Title: CARP3-YFP interacting proteins from GFP-trap pull-downs in Trypanosoma brucei procyclic forms

CARP3 is a trypanosome-specific cAMP response protein found at the flagellar tip. There it binds and regulates adenylate cyclases, and it is required for the parasite to reach the tsetse salivary glands. Procyclic (insect midgut stage) T. brucei AnTat 1.1E cells expressing CARP3-YFP were lysed and the fusion protein was captured with a GFP nanobody. Identical pull-downs from untagged wild-type procyclic cells served as the control.

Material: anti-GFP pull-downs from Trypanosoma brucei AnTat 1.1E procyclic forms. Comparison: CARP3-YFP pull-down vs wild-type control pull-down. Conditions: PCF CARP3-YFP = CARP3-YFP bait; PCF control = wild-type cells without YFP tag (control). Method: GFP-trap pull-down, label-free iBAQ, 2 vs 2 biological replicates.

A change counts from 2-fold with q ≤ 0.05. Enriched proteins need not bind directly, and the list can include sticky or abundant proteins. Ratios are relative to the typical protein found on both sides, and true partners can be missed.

Of 127 proteins compared, 1 was enriched.

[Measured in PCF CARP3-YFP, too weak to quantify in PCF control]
* cAMP response protein 3 (Tb927.7.5340)  2/2 replicates

The CARP3 bait itself stood out clearly against the untagged control. The two control pull-downs agreed poorly with each other, so weaker or less abundant partners, such as flagellar adenylate cyclases, may have been missed rather than truly not bound.